LSB3, LAS seventeen-binding protein 3 in Saccharomyces cerevisiae

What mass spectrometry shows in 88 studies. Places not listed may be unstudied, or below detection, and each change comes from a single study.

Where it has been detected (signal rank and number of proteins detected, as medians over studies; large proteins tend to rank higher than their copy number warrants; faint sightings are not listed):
* cultured cells  rank 800 of 3000 (80 studies, middle half 670 to 1200)
* meiotic cells  rank 780 of 2600 (1 study)
* colonies  rank 890 of 2500 (1 study)

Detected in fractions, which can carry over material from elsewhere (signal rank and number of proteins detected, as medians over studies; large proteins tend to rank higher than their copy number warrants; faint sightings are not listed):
* cultured cells, nucleus  rank 620 of 3400 (1 study)
* cultured cells, ER membranes, Rtn1 immunoisolation  rank 520 of 2300 (1 study)
* cultured cells, crude membranes  rank 690 of 3500 (1 study)
* cultured cells, ER membranes, Elo3 immunoisolation  rank 550 of 2100 (1 study)
* cultured cells, 78,000 g pellet  rank 660 of 2800 (1 study)
* cultured cells, mitochondria  rank 890 of 4100 (1 study)
* cultured cells, 12,000 g pellet  rank 950 of 3600 (1 study)
* cultured cells, 24,000 g pellet  rank 930 of 3400 (1 study)

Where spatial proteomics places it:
* cytosol  yeast cells

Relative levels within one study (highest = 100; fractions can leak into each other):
* fractions of cultured cells: ER membranes, Rtn1 immunoisolation 100, crude membranes 78, whole 52, carbonate-washed membranes 26
* fractions of cultured cells: 78,000 g pellet 100, 24,000 g pellet 83, 12,000 g pellet 82, cytosol 57, down to 3,000 g pellet 39

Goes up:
* Saccharomyces cerevisiae chemostat cultures at dilution rate 0.2 per hour | nitrogen limitation (C/N 30) vs carbon limitation | 1.3x (n=2)
* Saccharomyces cerevisiae chemostat cultures at dilution rate 0.2 per hour | nitrogen limitation (C/N 50) vs carbon limitation | 1.6x (n=2)
* Saccharomyces cerevisiae chemostat cultures at dilution rate 0.2 per hour | nitrogen limitation (C/N 115) vs carbon limitation | 1.9x (n=2)
* Saccharomyces cerevisiae cells grown in synthetic complete glucose medium | ups1Δ vs wild type | 1.5x (n=4)
* Saccharomyces cerevisiae cells | ethanol vs glucose as carbon source, wild type | 1.9x (n=4)

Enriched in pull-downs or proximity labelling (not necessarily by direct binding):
* anti-GFP pull-downs from rapamycin-treated Saccharomyces cerevisiae cells | eGFP-Atg8 pull-down vs untagged control | 2.1x (n=4)
* TAP-tag purifications from Saccharomyces cerevisiae cells vs total protein extract of Saccharomyces cerevisiae cells | Lsm1-TAP pull-down vs total extract | 5.4x (n=3)
* TAP-tag purifications from Saccharomyces cerevisiae cells vs total protein extract of Saccharomyces cerevisiae cells | Pat1-TAP pull-down vs total extract | 8.8x (n=3)

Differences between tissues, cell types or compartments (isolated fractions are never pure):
* Saccharomyces cerevisiae cells expressing Elo3 bait grown in SCD complete medium | Elo3-isolated ER membranes vs whole cell lysate | 1.6x lower (n=3)
* Saccharomyces cerevisiae cells expressing Rtn1 bait grown in SCD complete medium | Rtn1-isolated ER membranes vs whole cell lysate | 1.5x lower (n=3)

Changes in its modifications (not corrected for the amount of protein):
* S221 phosphorylation (P43603): Saccharomyces cerevisiae BY4741 cells | starvation vs exponential growth | 8.1x higher (n=2)
* S293 phosphorylation (P43603): Saccharomyces cerevisiae BY4741 cells | starvation vs exponential growth | quantified only in Exponential (n=2)
* S315 phosphorylation (P43603): Saccharomyces cerevisiae cells grown in SD medium | 8 days of starvation vs exponential growth, both untreated | 2.6x higher (n=3)
* S315 phosphorylation (P43603): Saccharomyces cerevisiae cells grown in SD medium | heat shock vs exponential growth, both untreated | 3.2x higher (n=3)
* S315 phosphorylation (P43603): Saccharomyces cerevisiae wild-type cells grown in synthetic dextrose complete medium | nitrogen starvation vs exponential growth, wild type | 1.8x lower (n=6)
* S371 phosphorylation (P43603): Saccharomyces cerevisiae BY4741 cells | starvation vs exponential growth | 3.5x higher (n=2)
* S381 phosphorylation (P43603): Saccharomyces cerevisiae cells grown in synthetic dextrose complete medium | rim15 deletion vs wild type, both treated with rapamycin for 1 h | 3.2x lower (n=3)
* S381 phosphorylation (P43603): Saccharomyces cerevisiae BY4741 cells | starvation vs exponential growth | quantified only in Exponential (n=2)
* S397 phosphorylation (P43603): Saccharomyces cerevisiae cells grown in SD medium | 8 days of starvation vs exponential growth, both untreated | 2.6x lower (n=3)
* S397 phosphorylation (P43603): Saccharomyces cerevisiae cells grown in SD medium | heat shock vs exponential growth, both untreated | 3.6x lower (n=3)
* S397 phosphorylation (P43603): Saccharomyces cerevisiae BY4741 cells | starvation vs exponential growth | 5x lower (n=2)
* S402 phosphorylation (P43603): Saccharomyces cerevisiae cells grown in SD medium | 8 days of starvation vs exponential growth, both untreated | quantified only in day 8 untreated (n=3)
* S435 phosphorylation (P43603): Saccharomyces cerevisiae cells grown in SD medium | 8 days of starvation vs exponential growth, both untreated | quantified only in day 8 untreated (n=3)
* S435 phosphorylation (P43603): Saccharomyces cerevisiae cells grown in SD medium | heat shock vs exponential growth, both untreated | quantified only in heat shock untreated (n=3)
* T275 phosphorylation (P43603): Saccharomyces cerevisiae BY4741 cells | starvation vs exponential growth | 21x higher (n=2)
* T384 phosphorylation (P43603): W303 Saccharomyces cerevisiae cells synchronized in G1 with alpha factor and released | nocodazole mitotic arrest (90 min) vs early S-phase (30 min) after release from G1 | 2x lower (n=3)
* T384 phosphorylation (P43603): Saccharomyces cerevisiae wild-type cells grown in synthetic dextrose complete medium | nitrogen starvation vs exponential growth, wild type | 3.2x lower (n=6)
* T384 phosphorylation (P43603): Saccharomyces cerevisiae BY4741 cells | starvation vs exponential growth | 2x higher (n=2)
* T393 phosphorylation (P43603): Saccharomyces cerevisiae cells grown in SD medium | heat shock vs exponential growth, both untreated | 2x lower (n=3)
* T393 phosphorylation (P43603): Saccharomyces cerevisiae wild-type cells grown in synthetic dextrose complete medium | nitrogen starvation vs exponential growth, wild type | 1.9x lower (n=6)
* T393 phosphorylation (P43603): Saccharomyces cerevisiae BY4741 cells | starvation vs exponential growth | 4.8x lower (n=2)
* T396 phosphorylation (P43603): Saccharomyces cerevisiae wild-type cells grown in synthetic dextrose complete medium | nitrogen starvation vs exponential growth, wild type | 1.7x higher (n=6)